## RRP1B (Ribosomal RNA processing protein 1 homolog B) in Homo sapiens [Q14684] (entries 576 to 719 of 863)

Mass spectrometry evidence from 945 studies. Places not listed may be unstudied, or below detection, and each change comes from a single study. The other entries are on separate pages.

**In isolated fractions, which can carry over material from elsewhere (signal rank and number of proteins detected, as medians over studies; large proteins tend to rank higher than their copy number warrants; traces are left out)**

PNT2 cells, membranes: #700 of 3000 (1 study)
naive pluripotent stem cells, chromatin: #990 of 5600 (1 study)
BV-173 cells, cell surface: #670 of 2500 (1 study)
glioblastoma cells, mitochondria-associated membranes: #1200 of 7500 (1 study)
U2OS cells, microtubule-enriched residue: #770 of 2800 (1 study)
HEK293F cells, nucleus: #1100 of 5100 (1 study)
AMO-1 cells, cell surface: #950 of 3300 (1 study)
iPSC-derived cardiac fibroblast matrix, decellularized extracellular matrix: #1300 of 5700 (1 study)
rhabdomyosarcoma cells, membranes: #1200 of 4500 (1 study)
NGP cells, plasma membrane: #1500 of 5500 (1 study)
SW480 cells, culture medium: #1500 of 5100 (1 study)
IMR-90 cells, insoluble fraction: #1800 of 7300 (1 study)
engineered vascular tissue, ECM-enriched extract (guanidine): #2100 of 7800 (1 study)

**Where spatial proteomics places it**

nucleus: U2OS cells, NCI-H1568 cells, NCI-H1975 cells, NCI-H2009 cells, NCI-H727 cells, Flp-In 293 cells, SGBS adipocytes, SGBS preadipocytes, iNeurons, HCT116 cells, CFBE41o- cells
nucleus, including nucleolus: HCC827 cells, MCF7 cells, NCI-H322 cells, U251 cells

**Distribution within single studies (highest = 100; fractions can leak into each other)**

CAL-51 cells 100, HCC1143 cells 73, MCF7 cells 64, SUM149PT cells 62, down to HCC38 cells 44
liver sinusoidal endothelial cells 100, hepatic stellate cells 84, Kupffer cells 13, hepatocytes 11
induced pluripotent stem cells 100, embryoid bodies 81, foreskin fibroblasts 51
embryonic stem cells 100, embryoid bodies 80, foreskin fibroblasts 54
embryonic stem cells 100, embryoid bodies 62, foreskin fibroblasts 54
SET-2 cells 100, UT-7 cells 96, KG-1 cells 61, Kasumi-1 cells 61, down to MM1 cells 12
KYSE-270 cells 100, SU.86.86 cells 68, TT cells 21, COR-L24 cells 19
embryonic stem cells 100, 2102Ep cells 77
PNT2 cells membranes 100, SK-BR-3 cells membranes 54, Caco-2 cells membranes 7
induced pluripotent stem cells 100, iPSC-derived endothelial cells 22, HUVEC 14
HEK293T cells 100, Jurkat cells 69, SK-N-AS cells 49, CAL-33 cells 40
HEK293T cells 100, HCT116 cells 77, U2OS cells 47, RPE1 cells 46
PLC/PRF/5 cells 100, HuH-6 cells 88, PH5CH hepatocytes 88, SNU-182 cells 87, down to SNU-387 cells 12
AsPC-1 cells 100, MIA PaCa-2 cells 99, SW1990 cells 69, HPAC cells 63, down to PANC-1 cells 49
PLC/PRF/5 cells 100, Huh-6 cells 88, PH5CH cells 87, SNU-182 cells 86, down to SNU-387 cells 12
A2780 cells 100, IGROV1 cells 79, ES-2 cells 77, NIH:OVCAR-3 cells 75, down to CaOV3 cells 34
MOLM-16 cells 100, K562 cells 26, NOMO-1 cells 22
fractions of HEK293T cells: microsomes 100, whole 35, REEP5-positive ER membrane vesicles 30
fractions of HEK293T cells: microsomes 100, SEC61b-positive ER membrane vesicles 47, whole 34

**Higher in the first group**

EBV infection (2 days) vs uninfected — primary B cells isolated from human peripheral blood and cultured — 1.5-fold (n=3)
EBV infection (4 days) vs uninfected — primary B cells isolated from human peripheral blood and cultured — 2-fold (n=3)
EBV infection (7 days) vs uninfected — primary B cells isolated from human peripheral blood and cultured — 1.8-fold (n=3)
EBV infection (14 days) vs uninfected — primary B cells isolated from human peripheral blood and cultured — 1.4-fold (n=3)
triple-negative breast tumor vs matched adjacent non-tumor tissue — surgically resected breast tissue from patients with triple-negative breast cancer — 3.2-fold (n=9)
colorectal cancer tumor vs adjacent normal tissue — colon tissue from colorectal cancer patients — 2.1-fold (n=45)
invasive carcinoma vs FOXJ1-negative epithelium — laser-microdissected epithelial cells from human fallopian tube lesions and high-grade serous carcinoma — 1.6-fold (n=6)
heat shock vs control — crude chromatin fraction of human HEK293 cells — 3-fold (n=3)
heat shock followed by recovery vs control — crude chromatin fraction of human HEK293 cells — 2.8-fold (n=3)
poliovirus (4 h) vs mock — polysomes isolated from human Huh7 cells — 1.8-fold (n=3)
iPSC 201B7 vs parental dermal fibroblasts — human induced pluripotent stem cells 201B7 vs human dermal fibroblasts HDF1388 in culture — 5.8-fold (n=3)
passage 0 vs day 17 of differentiation — human induced pluripotent stem cells differentiated into keratinocytes in culture — 1.7-fold (n=5)
hepatocellular carcinoma tumor vs adjacent non-tumor tissue — liver tissue from patients with hepatocellular carcinoma — 2.2-fold (n=124)
lung tumor vs normal tumor-adjacent tissue — lung tissue of non-small cell lung cancer patients — 1.5-fold (n=25)
classical Hodgkin lymphoma cells vs small lymphocytic lymphoma cells — laser-microdissected cells from FFPE lymph node tissue of a patient with composite lymphoma — 2-fold (n=4, technical repeats)
48 h after enzymatic dissociation vs undissociated monolayer — human induced pluripotent stem cell-derived retinal pigment epithelium monolayers — 1.5-fold (n=3)

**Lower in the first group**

24 h after induction vs uninduced, both DMSO vehicle — chromatin fraction of human BLaER1 cells — 2.1-fold (n=3)
prototypic OROV BeAn infection vs mock — brain organoids derived from human induced pluripotent stem cells — 2.1-fold (n=3)
SARS-CoV infection vs mock, both vehicle-treated — primary normal human bronchial epithelial cells (NHBE) grown in culture — 1.9-fold (n=6)
SARS-CoV-2 infection vs mock, both vehicle-treated — primary normal human bronchial epithelial cells (NHBE) grown in culture — 1.8-fold (n=6)
day 43 vs day 0 of differentiation — human cerebral organoids derived from stem cells — 1.7-fold (n=4)
day 70 vs day 0 of differentiation — human cerebral organoids derived from stem cells — 2.2-fold (n=4)
day 120 vs day 0 of differentiation — human cerebral organoids derived from stem cells — 2.2-fold (n=4)
differentiated cells vs stem cells — differentiated epithelial cells of human colon organoids grown in vitro vs stem cells of human colon organoids grown in vitro — 1.5-fold (n=3)
cortical organoids (IDMA medium) vs undifferentiated iPSCs — 10-week cortical organoids differentiated from human induced pluripotent stem cells vs human induced pluripotent stem cells (UCLiOO017-A-1 line) — 6-fold (n=3)
cortical organoids (BrainPhys medium) vs undifferentiated iPSCs — 10-week cortical organoids differentiated from human induced pluripotent stem cells vs human induced pluripotent stem cells (UCLiOO017-A-1 line) — 11-fold (n=3)
14 days of differentiation (PBS) vs undifferentiated — human neural stem cells differentiated in culture for 14 days vs human neural stem cells in culture — 1.7-fold (n=3)
embryoid body differentiation vs undifferentiated stem cells — embryoid bodies differentiated from human HS980 embryonic stem cells vs human HS980 embryonic stem cells — 1.6-fold (n=3)
doxycycline-induced EWSR1-FLI1 knockdown vs untreated — human EW-7 Ewing sarcoma cells with doxycycline-inducible EWSR1-FLI1 shRNA — 1.8-fold (n=3)
HSV-1 infection 36 h vs 0 h — human gingival fibroblasts cultured in vitro — 1.8-fold (n=3)
HSV-1 infection 48 h vs 0 h — human gingival fibroblasts cultured in vitro — 1.6-fold (n=3)
HSV-1 infection 72 h vs 0 h — human gingival fibroblasts cultured in vitro — 1.5-fold (n=3)
chronic heat stress 39 °C for 4 days vs 37 °C, Hsp90α knockout — human HEK293T cells — 2.2-fold (n=3)
chronic heat stress 39 °C for 4 days vs 37 °C, Hsp90β knockout — human HEK293T cells — 1.9-fold (n=3)
MG132 vs DMSO in cysteine-free medium — human HEK293T cells — 1.6-fold (n=4)
14 days on 2D polystyrene vs day 0 — CD34-positive hematopoietic stem cells from mobilized peripheral blood of healthy donors, expanded in vitro — 2.2-fold (n=4)
14 days on 3D PDMS scaffolds vs day 0 — CD34-positive hematopoietic stem cells from mobilized peripheral blood of healthy donors, expanded in vitro — 1.9-fold (n=4)
testosterone, follistatin and myokine cocktail combined vs untreated — human embryonic stem cell-derived skeletal muscle myotubes (GENEA016 line) differentiated in culture — 2.1-fold (n=3)
ionizing radiation-induced senescence vs proliferating cells — human hTERT RPE-1 retinal pigment epithelial cells — 2.1-fold (n=4)
induced hepatocytes vs iPSCs, both control — induced hepatocytes differentiated from human iPSCs in culture vs human induced pluripotent stem cells — 2.7-fold (n=5)
Ngn2-induced neurons (18 days) vs hiPSCs — human hiPSC-derived Ngn2-induced neurons vs human hiPSCs — 2.7-fold (n=2)
day 1 vs day 0 of neuronal differentiation — H9 human embryonic stem cells differentiating into induced neurons by NGN2 induction — 1.4-fold (n=2)
day 2 vs day 0 of neuronal differentiation — H9 human embryonic stem cells differentiating into induced neurons by NGN2 induction — 1.3-fold (n=2)
day 4 vs day 0 of neuronal differentiation — H9 human embryonic stem cells differentiating into induced neurons by NGN2 induction — 1.5-fold (n=2)
day 6 vs day 0 of neuronal differentiation — H9 human embryonic stem cells differentiating into induced neurons by NGN2 induction — 1.6-fold (n=2); this study has 3 more such comparisons
9 days of differentiation vs undifferentiated iPSCs — human iPSC-derived NGN2-induced glial-free excitatory neurons (igNeurons) differentiated from iPSCs — 8.7-fold (n=3)
day 40 neurons vs undifferentiated iPSCs — human iPSC-derived NGN2-induced glial-free excitatory neurons (igNeurons) differentiated from iPSCs — 40-fold (n=3)
day 7 of neuronal induction vs undifferentiated iPSCs — human iPSC-derived cells carrying doxycycline-inducible NGN2, cultured feeder-free — 2.5-fold (n=3)
day 14 of neuronal induction vs undifferentiated iPSCs — human iPSC-derived cells carrying doxycycline-inducible NGN2, cultured feeder-free — 2.8-fold (n=3)
day 60 vs day 5 of maturation, cTnC D65A mutant — human iPSC-derived cardiomyocytes — 3.8-fold (n=3)
iPSC-derived endothelial cells (day 21) vs undifferentiated iPSCs — human iPSC-derived endothelial cells vs human induced pluripotent stem cells — 4.3-fold (n=3)
day 17 of differentiation vs day 0 — human induced pluripotent stem cells differentiated into keratinocytes in culture — 3.7-fold (n=5)
day 10 of neuronal differentiation vs undifferentiated iPSCs — human KOLF2.1J iPSCs differentiated into neurons in culture — 2-fold (n=5)
day 14 of neuronal differentiation vs undifferentiated iPSCs — human KOLF2.1J iPSCs differentiated into neurons in culture — 2.5-fold (n=5)
day 21 of neuronal differentiation vs undifferentiated iPSCs — human KOLF2.1J iPSCs differentiated into neurons in culture — 2.9-fold (n=5)
day 28 of neuronal differentiation vs undifferentiated iPSCs — human KOLF2.1J iPSCs differentiated into neurons in culture — 3.2-fold (n=5)
day 13 of differentiation vs day 0 iPSCs — human Ff-I01 iPSCs differentiated into hepatocyte-like cells in 2D culture — 1.4-fold (n=3)
day 17 of differentiation vs day 0 iPSCs — human Ff-I01 iPSCs differentiated into hepatocyte-like cells in 2D culture — 1.5-fold (n=2)
day 21 of differentiation vs day 0 iPSCs — human Ff-I01 iPSCs differentiated into hepatocyte-like cells in 2D culture — 1.9-fold (n=3)
basal-out suspension culture vs Matrigel culture, both in differentiation medium for 6 days — human jejunal enteroids derived from adult stem cells — 1.7-fold (n=4)
apical-out suspension culture vs Matrigel culture, both in differentiation medium for 6 days — human jejunal enteroids derived from adult stem cells — 3.2-fold (n=4)
PMA vs untreated, in SNORD127-inactivated cells — human K562 cells with SNORD127 gene inactivated — 1.5-fold (n=3)
heat shock (0 h recovery) vs mock shock — NP-40-soluble proteins of human K562 cells — 1.7-fold (n=3)
heat shock (1 h recovery) vs mock shock — NP-40-soluble proteins of human K562 cells — 1.6-fold (n=3)
heat shock (2 h recovery) vs mock shock — NP-40-soluble proteins of human K562 cells — 1.4-fold (n=3)
ATP6V1E1 knockdown vs non-targeting control — lysosomes isolated by Lyso-IP from human K562 CRISPRi cells (total lysosomal extract) — 3.2-fold (n=3)
10 nM R1881 vs ethanol vehicle — human LNCaP cells grown in charcoal-stripped serum medium — 1.7-fold (n=3)
day 15 of differentiation vs day 0, wild type — human LUHMES cells differentiated towards neurons in culture — 3.7-fold (n=3)
TGF-β1 (10 days) vs untreated — human MCF10A cells — 1.4-fold (n=2)
co-culture with neural progenitor cells vs spheroids alone — human MCF-7 breast cancer cells FACS-sorted from 3D spheroids — 1.3-fold (n=4)
long-term estrogen-deprived (LTED) cells in their own estrogen-free medium vs parental cells in normal medium — human MCF7 breast cancer cells — 1.6-fold (n=3)
palbociclib (7 days) vs DMSO, in serum-containing medium — human MDA-MB-231 breast cancer cells — 2-fold (n=2)
palbociclib (7 days) vs DMSO, serum-free medium for the last 24 h — human MDA-MB-231 breast cancer cells — 1.7-fold (n=3)
M1 polarization (LPS + IFN-gamma) vs M2 polarization (IL-4 + IL-13) — in vitro polarized macrophages derived from blood monocytes of healthy donors — 1.9-fold (n=3)
CAF-induced MDSC vs immature dendritic cells — monocyte-derived myeloid cells from healthy human blood donors — 1.6-fold (n=3)
ONECUT2 induction with doxycycline vs uninduced — human NCI-H510 small cell lung cancer cells with doxycycline-inducible ONECUT2 — 1.7-fold (n=4)
wheldone (1 µM, 24 h) vs DMSO — human OV231 ovarian cancer cells — 1.6-fold (n=3)
day 59 duct-like organoids vs day 13 pancreatic progenitors — pancreatic cells differentiated in vitro from human embryonic stem cell line HUES8 — 1.6-fold (n=3)
day 3 vs day 0 of neuronal induction, 2D culture — human ReNcell neural stem cells differentiated into neurons — 1.6-fold (n=2)
day 8 vs day 0 of neuronal induction, 2D culture — human ReNcell neural stem cells differentiated into neurons — 2.6-fold (n=2)
day 18 vs day 0 of neuronal induction, 2D culture — human ReNcell neural stem cells differentiated into neurons — 2.7-fold (n=2)
day 3 vs day 0 of neuronal induction, 3D culture — human ReNcell neural stem cells differentiated into neurons — 1.8-fold (n=2); this study has 2 more such comparisons
6 h recovery vs no recovery after 1.75 mM formaldehyde, wild type — DNA-cross-linked proteins purified (PxP) from human RPE1 cells — 2.5-fold (n=3)
10 µM TBBPA vs DMSO (4 days) — in vitro differentiated human SGBS adipocytes — 1.6-fold (n=4)
10 µM TCBPA vs DMSO (4 days) — in vitro differentiated human SGBS adipocytes — 1.5-fold (n=4)
10 µM TBBPA vs DMSO (8 days) — in vitro differentiated human SGBS adipocytes — 1.8-fold (n=4)
retinoic acid (7 days) vs vehicle — human SH-SY5Y neuroblastoma cells — quantified only in vehicle 7 d (n=3)
differentiated vs undifferentiated, wild type — human SH-SY5Y neuroblastoma cells — 1.7-fold (n=3)
FT671 vs DMSO, undifferentiated — human SH-SY5Y neuroblastoma cells — 1.7-fold (n=3)
retinoic acid in 10% FBS for 6 days vs undifferentiated — human SH-SY5Y neuroblastoma cells — 2.5-fold (n=3)
retinoic acid then retinoic acid plus TPA in 10% FBS for 6 days vs undifferentiated — human SH-SY5Y neuroblastoma cells — 2.6-fold (n=3)
retinoic acid in 3% FBS for 6 days vs undifferentiated — human SH-SY5Y neuroblastoma cells — 2.7-fold (n=3)
retinoic acid then retinoic acid plus TPA in 3% FBS for 6 days vs undifferentiated — human SH-SY5Y neuroblastoma cells — 2.8-fold (n=3)

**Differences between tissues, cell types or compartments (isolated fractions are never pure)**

embryonal carcinoma cells vs foreskin fibroblasts — Homo sapiens — quantified only in EC cells (n=3)
nucleus vs cytosol, resting cells — Homo sapiens CD4+ T cells — 10-fold higher (n=3)
nucleus vs cytoplasm in mock-infected cells — Homo sapiens cultured cells — 140-fold higher (n=4)
embryonic stem cells vs foreskin fibroblasts — Homo sapiens — quantified only in hESCs (n=3)
FOXJ1-positive vs FOXJ1-negative epithelium — laser-microdissected epithelial cells from human fallopian tube lesions and high-grade serous carcinoma — 1.9-fold lower (n=25)
fibroblasts vs embryonic stem cells — Homo sapiens — 1.8-fold lower (n=3)
fibroblasts vs iPSCs — Homo sapiens — 1.8-fold lower (n=3)
foreskin fibroblasts vs H9 embryonic stem cells — Homo sapiens — 1.8-fold lower (n=3)
foreskin fibroblasts vs HS980 embryonic stem cells — Homo sapiens — 1.8-fold lower (n=3)
nuclear vs cytoplasmic fraction, mock-infected — Homo sapiens foreskin fibroblasts — 12-fold higher (n=3)
nuclear fraction vs cytoplasmic fraction — Homo sapiens HEK293F cells — 11-fold higher (n=4)
microsomes vs cell lysate — human HEK293T cells expressing cleavable epitope-tagged REEP5 — 2.7-fold higher (n=3)
microsomes vs cell lysate — human HEK293T cells expressing cleavable epitope-tagged SEC61b — 2.8-fold higher (n=3)
hepatic stellate cells vs hepatocytes — Homo sapiens — 7.9-fold higher (n=3)
HLE cells vs PH5CH hepatocytes — Homo sapiens — 1.7-fold lower (n=3)
HT-29 cells vs iPSCs — Homo sapiens — 1.4-fold lower (n=3)
HUVECs vs iPSCs — Homo sapiens — 6.5-fold lower (n=3)